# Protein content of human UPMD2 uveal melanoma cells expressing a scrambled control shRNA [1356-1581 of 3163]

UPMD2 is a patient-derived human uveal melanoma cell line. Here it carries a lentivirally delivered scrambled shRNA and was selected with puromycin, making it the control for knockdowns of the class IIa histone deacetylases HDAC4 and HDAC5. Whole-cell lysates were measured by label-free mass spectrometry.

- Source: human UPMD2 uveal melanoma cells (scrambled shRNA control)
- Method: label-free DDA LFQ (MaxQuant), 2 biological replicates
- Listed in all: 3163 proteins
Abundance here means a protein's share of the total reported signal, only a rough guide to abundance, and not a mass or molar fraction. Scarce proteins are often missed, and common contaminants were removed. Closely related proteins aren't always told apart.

| rank | gene name | description | share (ppm) |
| --- | --- | --- | --- |
| 1356 | NDUFV2 | NADH dehydrogenase [ubiquinone] flavoprotein 2, mitochondrial | 64 |
| 1357 | IDH3G | Isocitrate dehydrogenase [NAD] subunit gamma, mitochondrial | 64 |
| 1358 | LAMB2 | Laminin subunit beta-2 | 64 |
| 1359 | PLOD1 | Procollagen-lysine,2-oxoglutarate 5-dioxygenase 1 | 64 |
| 1360 | LRBA | Lipopolysaccharide-responsive and beige-like anchor protein | 64 |
| 1361 | CBR3 | Carbonyl reductase [NADPH] 3 | 64 |
| 1362 | PES1 | Pescadillo homolog | 64 |
| 1363 | ROCK2 | Rho-associated protein kinase 2 | 64 |
| 1364 | ARPC3 | Actin-related protein 2/3 complex subunit 3 | 63 |
| 1365 | STAT3 | Signal transducer and activator of transcription 3 | 63 |
| 1366 | EMD | Emerin | 63 |
| 1367 | RALY | RNA-binding protein Raly | 63 |
| 1368 | VPS35L | VPS35 endosomal protein-sorting factor-like | 63 |
| 1369 | SUB1 | Activated RNA polymerase II transcriptional coactivator p15 | 63 |
| 1370 | AGRN | Agrin | 63 |
| 1371 | FLOT1 | Flotillin-1 | 63 |
| 1372 | WASHC4 | WASH complex subunit 4 | 63 |
| 1373 | DMXL1 | DmX-like protein 1 | 62 |
| 1374 | SLC12A4 | Solute carrier family 12 member 4 | 62 |
| 1375 | DTD1 | D-aminoacyl-tRNA deacylase 1 | 62 |
| 1376 | FERMT2 | Fermitin family homolog 2 | 62 |
| 1377 | NUP98 | Nuclear pore complex protein Nup98-Nup96 | 62 |
| 1378 | USP10 | Ubiquitin carboxyl-terminal hydrolase 10 | 62 |
| 1379 | TPD52L2 | Tumor protein D54 | 62 |
| 1380 | EML4 | Echinoderm microtubule-associated protein-like 4 | 62 |
| 1381 | GORASP2 | Golgi reassembly-stacking protein 2 | 62 |
| 1382 | MTHFD1L | Monofunctional C1-tetrahydrofolate synthase, mitochondrial | 62 |
| 1383 | HNRNPH2 | Heterogeneous nuclear ribonucleoprotein H2 | 62 |
| 1384 | EIF4E | Eukaryotic translation initiation factor 4E | 62 |
| 1385 | NIPSNAP3A | Protein NipSnap homolog 3A | 61 |
| 1386 | USP47 | Ubiquitin carboxyl-terminal hydrolase 47 | 61 |
| 1387 | VPS18 | Vacuolar protein sorting-associated protein 18 homolog | 61 |
| 1388 | NXF1 | Nuclear RNA export factor 1 | 61 |
| 1389 | PPP1R7 | Protein phosphatase 1 regulatory subunit 7 | 61 |
| 1390 | SQLE | Squalene monooxygenase | 61 |
| 1391 | VPS26A | Vacuolar protein sorting-associated protein 26A | 61 |
| 1392 | GRPEL1 | GrpE protein homolog 1, mitochondrial | 61 |
| 1393 | YTHDF3 | YTH domain-containing family protein 3 | 61 |
| 1394 | CPSF1 | Cleavage and polyadenylation specificity factor subunit 1 | 61 |
| 1395 | DUT | Deoxyuridine 5'-triphosphate nucleotidohydrolase, mitochondrial | 61 |
| 1396 | PLBD2 | Putative phospholipase B-like 2 | 61 |
| 1397 | ACBD3 | Golgi resident protein GCP60 | 60 |
| 1398 | UBE2M | NEDD8-conjugating enzyme Ubc12 | 60 |
| 1399 | PIP4K2A | Phosphatidylinositol 5-phosphate 4-kinase type-2 alpha | 60 |
| 1400 | TYR | Tyrosinase | 60 |
| 1401 | NUDT19 | Acyl-coenzyme A diphosphatase NUDT19 | 60 |
| 1402 | FLAD1 | FAD synthase | 60 |
| 1403 | PGM3 | Phosphoacetylglucosamine mutase | 60 |
| 1404 | ATXN10 | Ataxin-10 | 60 |
| 1405 | NUP214 | Nuclear pore complex protein Nup214 | 59 |
| 1406 | RAE1 | mRNA export factor RAE1 | 59 |
| 1407 | HSP90AB2P | Putative heat shock protein HSP 90-beta 2 | 59 |
| 1408 | RNMT | mRNA cap guanine-N(7) methyltransferase | 59 |
| 1409 | UTP20 | Small subunit processome component 20 homolog | 59 |
| 1410 | ARPC1B | Actin-related protein 2/3 complex subunit 1B | 59 |
| 1411 | NDUFB10 | NADH dehydrogenase [ubiquinone] 1 beta subcomplex subunit 10 | 59 |
| 1412 | RPL29 | Large ribosomal subunit protein eL29 | 59 |
| 1413 | A0A6Q8PHK0 |  | 58 |
| 1414 | NEMF | Ribosome quality control complex subunit NEMF | 58 |
| 1415 | NUDT4 | Diphosphoinositol polyphosphate phosphohydrolase 2 | 58 |
| 1416 | MTAP | S-methyl-5'-thioadenosine phosphorylase | 58 |
| 1417 | TCOF1 | Treacle protein | 58 |
| 1418 | SAMHD1 | Deoxynucleoside triphosphate triphosphohydrolase SAMHD1 | 58 |
| 1419 | MYOF | Myoferlin | 58 |
| 1420 | EXOC4 | Exocyst complex component 4 | 58 |
| 1421 | SRGAP2 | SLIT-ROBO Rho GTPase-activating protein 2 | 58 |
| 1422 | SH3BGRL | Adapter SH3BGRL | 58 |
| 1423 | DDI2 | Protein DDI1 homolog 2 | 58 |
| 1424 | NEDD8 | Ubiquitin-like protein NEDD8 | 58 |
| 1425 | STING1 | Stimulator of interferon genes protein | 58 |
| 1426 | ASNS | Asparagine synthetase [glutamine-hydrolyzing] | 58 |
| 1427 | IRGQ | Immunity-related GTPase family Q protein | 58 |
| 1428 | BCLAF1 | Bcl-2-associated transcription factor 1 | 57 |
| 1429 | MRPS27 | Small ribosomal subunit protein mS27 | 57 |
| 1430 | LMF2 | Lipase maturation factor 2 | 57 |
| 1431 | CAT | Catalase | 57 |
| 1432 | GCC2 | GRIP and coiled-coil domain-containing protein 2 | 57 |
| 1433 | DPYSL3 | Dihydropyrimidinase-related protein 3 | 57 |
| 1434 | HMGA1 | High mobility group protein HMG-I/HMG-Y | 57 |
| 1435 | THOC2 | THO complex subunit 2 | 57 |
| 1436 | TCF25 | Ribosome quality control complex subunit TCF25 | 57 |
| 1437 | TPM1 | Tropomyosin 1 | 57 |
| 1438 | KPNA4 | Importin subunit alpha-3 | 56 |
| 1439 | PCYOX1 | Prenylcysteine oxidase 1 | 56 |
| 1440 | PSME4 | Proteasome activator complex subunit 4 | 56 |
| 1441 | PRRC2C | Proline rich coiled-coil 2C | 56 |
| 1442 | SEPTIN10 | Septin-10 | 56 |
| 1443 | TMOD3 | Tropomodulin-3 | 56 |
| 1444 | RALA | Ras-related protein Ral-A | 56 |
| 1445 | ASAP1 | Arf-GAP with SH3 domain, ANK repeat and PH domain-containing protein 1 | 56 |
| 1446 | FAHD2A | Oxaloacetate tautomerase FAHD2A, mitochondrial | 56 |
| 1447 | RPL32 | Large ribosomal subunit protein eL32 | 56 |
| 1448 | MAGOHB | Protein mago nashi homolog 2 | 56 |
| 1449 | GGT1/GGT3P/GGT2P | Glutathione hydrolase 1 proenzyme | 56 |
| 1450 | ECI2 | Enoyl-CoA delta isomerase 2 | 56 |
| 1451 | LAMC1 | Laminin subunit gamma-1 | 56 |
| 1452 | SNU13 | NHP2-like protein 1 | 56 |
| 1453 | NTPCR | Cancer-related nucleoside-triphosphatase | 56 |
| 1454 | DBNL | Drebrin-like protein | 56 |
| 1455 | NUTF2 | Nuclear transport factor 2 | 55 |
| 1456 | UBE2V1 | Ubiquitin-conjugating enzyme E2 variant 1 | 55 |
| 1457 | MIA3 | Transport and Golgi organization protein 1 homolog | 55 |
| 1458 | GNL3 | Guanine nucleotide-binding protein-like 3 | 55 |
| 1459 | BLVRA | Biliverdin reductase A | 55 |
| 1460 | AASDHPPT | L-aminoadipate-semialdehyde dehydrogenase-phosphopantetheinyl transferase | 55 |
| 1461 | SEPHS2 | Selenide, water dikinase 2 | 55 |
| 1462 | FAM83H | Protein FAM83H | 55 |
| 1463 | C8orf82 | UPF0598 protein C8orf82 | 55 |
| 1464 | BDH2 | Dehydrogenase/reductase SDR family member 6 | 55 |
| 1465 | FKBP15 | FK506-binding protein 15 | 55 |
| 1466 | PARVA | Alpha-parvin | 55 |
| 1467 | CDC42BPA | Serine/threonine-protein kinase MRCK alpha | 55 |
| 1468 | DCPS | m7GpppX diphosphatase | 55 |
| 1469 | ZFR | Zinc finger RNA-binding protein | 55 |
| 1470 | CD276 | CD276 antigen | 55 |
| 1471 | MIPEP | Mitochondrial intermediate peptidase | 55 |
| 1472 | GBF1 | Golgi-specific brefeldin A-resistance guanine nucleotide exchange factor 1 | 54 |
| 1473 | AP2A2 | AP-2 complex subunit alpha-2 | 54 |
| 1474 | WDR18 | WD repeat-containing protein 18 | 54 |
| 1475 | H2AZ2/H2AZ1 | Histone H2A.V | 54 |
| 1476 | GFPT1 | Glutamine--fructose-6-phosphate aminotransferase [isomerizing] 1 | 54 |
| 1477 | VPS4A | Vacuolar protein sorting-associated protein 4A | 54 |
| 1478 | BCCIP | BRCA2 and CDKN1A-interacting protein | 54 |
| 1479 | PON2 | Serum paraoxonase/arylesterase 2 | 54 |
| 1480 | TOP2B | DNA topoisomerase 2-beta | 54 |
| 1481 | PTGES2 | Prostaglandin E synthase 2 | 54 |
| 1482 | ABHD10 | Palmitoyl-protein thioesterase ABHD10, mitochondrial | 53 |
| 1483 | PGRMC1 | Membrane-associated progesterone receptor component 1 | 53 |
| 1484 | SYNE1 | Nesprin-1 | 53 |
| 1485 | LYPLAL1 | Lysophospholipase-like protein 1 | 53 |
| 1486 | HNRNPA0 | Heterogeneous nuclear ribonucleoprotein A0 | 53 |
| 1487 | NUP153 | Nuclear pore complex protein Nup153 | 53 |
| 1488 | ACOT9 | Acyl-coenzyme A thioesterase 9, mitochondrial | 53 |
| 1489 | DNPH1 | 5-hydroxymethyl-dUMP N-hydrolase | 53 |
| 1490 | CPSF7 | Cleavage and polyadenylation specificity factor subunit 7 | 53 |
| 1491 | NOL6 | Nucleolar protein 6 | 53 |
| 1492 | H1-5 | Histone H1.5 | 53 |
| 1493 | ITGA3 | Integrin alpha-3 | 53 |
| 1494 | KDM1A | Lysine-specific histone demethylase 1A | 53 |
| 1495 | KDM3B | Lysine-specific demethylase 3B | 52 |
| 1496 | CYB5B | Cytochrome b5 type B | 52 |
| 1497 | YARS2 | Tyrosine--tRNA ligase, mitochondrial | 52 |
| 1498 | EARS2 | Nondiscriminating glutamyl-tRNA synthetase EARS2, mitochondrial | 52 |
| 1499 | TMEM205 | Transmembrane protein 205 | 52 |
| 1500 | CIAPIN1 | Anamorsin | 52 |
| 1501 | GTPBP1 | GTP-binding protein 1 | 52 |
| 1502 | U2SURP | U2 snRNP-associated SURP motif-containing protein | 52 |
| 1503 | FAM210B | Protein FAM210B, mitochondrial | 52 |
| 1504 | PFDN2 | Prefoldin subunit 2 | 52 |
| 1505 | SEC16A | Protein transport protein Sec16A | 52 |
| 1506 | ABCC1 | Multidrug resistance-associated protein 1 | 52 |
| 1507 | BZW1 | eIF5-mimic protein 2 | 51 |
| 1508 | RAI14 | Ankycorbin | 51 |
| 1509 | WDR5 | WD repeat-containing protein 5 | 51 |
| 1510 | DNAJC10 | DnaJ homolog subfamily C member 10 | 51 |
| 1511 | GTF3C1 | General transcription factor 3C polypeptide 1 | 51 |
| 1512 | TSFM | Elongation factor Ts, mitochondrial | 51 |
| 1513 | CTSA | Lysosomal protective protein | 51 |
| 1514 | POLDIP2 | Polymerase delta-interacting protein 2 | 51 |
| 1515 | ACSF3 | Malonate--CoA ligase ACSF3, mitochondrial | 51 |
| 1516 | EIF2B4 | Translation initiation factor eIF2B subunit delta | 51 |
| 1517 | RABL6 | Rab-like protein 6 | 50 |
| 1518 | HS1BP3 | HCLS1-binding protein 3 | 50 |
| 1519 | RAB10 | Ras-related protein Rab-10 | 50 |
| 1520 | BOP1 | Ribosome biogenesis protein BOP1 | 50 |
| 1521 | SSR3 | Translocon-associated protein subunit gamma | 50 |
| 1522 | HSDL2 | Hydroxysteroid dehydrogenase-like protein 2 | 50 |
| 1523 | EIF2B5 | Translation initiation factor eIF2B subunit epsilon | 50 |
| 1524 | NUP188 | Nucleoporin NUP188 | 50 |
| 1525 | SSR1 | Translocon-associated protein subunit alpha | 50 |
| 1526 | UQCRH | Cytochrome b-c1 complex subunit 6, mitochondrial | 50 |
| 1527 | MRE11 | Double-strand break repair protein MRE11 | 50 |
| 1528 | MRPS22 | Small ribosomal subunit protein mS22 | 50 |
| 1529 | TOMM22 | Mitochondrial import receptor subunit TOM22 homolog | 50 |
| 1530 | PCMT1 | Protein-L-isoaspartate(D-aspartate) O-methyltransferase | 50 |
| 1531 | M6PR | Cation-dependent mannose-6-phosphate receptor | 50 |
| 1532 | CYP27A1 | Sterol 26-hydroxylase, mitochondrial | 50 |
| 1533 | NDUFB9 | NADH dehydrogenase [ubiquinone] 1 beta subcomplex subunit 9 | 50 |
| 1534 | LAS1L | Ribosomal biogenesis protein LAS1L | 50 |
| 1535 | BRIX1 | Ribosome biogenesis protein BRX1 homolog | 49 |
| 1536 | SPG7 | Mitochondrial inner membrane m-AAA protease component paraplegin | 49 |
| 1537 | HSD17B11 | Estradiol 17-beta-dehydrogenase 11 | 49 |
| 1538 | SNRPA1 | U2 small nuclear ribonucleoprotein A' | 49 |
| 1539 | SLC25A22 | Mitochondrial glutamate carrier 1 | 49 |
| 1540 | SMPD4 | Sphingomyelin phosphodiesterase 4 | 49 |
| 1541 | NPTN | Neuroplastin | 49 |
| 1542 | ERC1 | ELKS/Rab6-interacting/CAST family member 1 | 49 |
| 1543 | PYCR3 | Pyrroline-5-carboxylate reductase 3 | 49 |
| 1544 | PAIP1 | Polyadenylate-binding protein-interacting protein 1 | 49 |
| 1545 | MID1 | E3 ubiquitin-protein ligase Midline-1 | 49 |
| 1546 | DNAJC2 | DnaJ homolog subfamily C member 2 | 49 |
| 1547 | CCDC22 | Coiled-coil domain-containing protein 22 | 49 |
| 1548 | PBXIP1 | Pre-B-cell leukemia transcription factor-interacting protein 1 | 49 |
| 1549 | ADRM1 | Proteasomal ubiquitin receptor ADRM1 | 49 |
| 1550 | FKBP11 | Peptidyl-prolyl cis-trans isomerase FKBP11 | 49 |
| 1551 | DDX39A | ATP-dependent RNA helicase DDX39A | 48 |
| 1552 | JUP | Junction plakoglobin | 48 |
| 1553 | STAG2 | Cohesin subunit SA-2 | 48 |
| 1554 | GDF15 | Growth/differentiation factor 15 | 48 |
| 1555 | TRAPPC8 | Trafficking protein particle complex subunit 8 | 48 |
| 1556 | MLANA | Melanoma antigen recognized by T-cells 1 | 48 |
| 1557 | UFL1 | E3 UFM1-protein ligase 1 | 48 |
| 1558 | CRYL1 | Lambda-crystallin homolog | 48 |
| 1559 | SPG11 | Spatacsin | 48 |
| 1560 | CDK1 | Cyclin-dependent kinase 1 | 48 |
| 1561 | UBE3A | Ubiquitin-protein ligase E3A | 48 |
| 1562 | RBMX | RNA-binding motif protein, X chromosome | 48 |
| 1563 | FMNL2 | Formin-like protein 2 | 48 |
| 1564 | LIG3 | DNA ligase 3 | 47 |
| 1565 | UBLCP1 | Ubiquitin-like domain-containing CTD phosphatase 1 | 47 |
| 1566 | ACOT13 | Acyl-coenzyme A thioesterase 13 | 47 |
| 1567 | ARMC6 | Armadillo repeat-containing protein 6 | 47 |
| 1568 | ATAD3B | ATPase family AAA domain-containing protein 3B | 47 |
| 1569 | CD2AP | CD2-associated protein | 47 |
| 1570 | SEC13 | Protein SEC13 homolog | 47 |
| 1571 | SLK | STE20-like serine/threonine-protein kinase | 47 |
| 1572 | SHMT1 | Serine hydroxymethyltransferase, cytosolic | 47 |
| 1573 | GSTM3 | Glutathione S-transferase Mu 3 | 47 |
| 1574 | NEDD4L | E3 ubiquitin-protein ligase NEDD4-like | 47 |
| 1575 | ARHGAP35 | Rho GTPase-activating protein 35 | 47 |
| 1576 | RBM8A | RNA-binding protein 8A | 47 |
| 1577 | PTGR1 | Prostaglandin reductase 1 | 47 |
| 1578 | LNPK | Endoplasmic reticulum junction formation protein lunapark | 46 |
| 1579 | RRP9 | U3 small nucleolar RNA-interacting protein 2 | 46 |
| 1580 | S100A1 | Protein S100-A1 | 46 |
| 1581 | LEMD2 | LEM domain-containing protein 2 | 46 |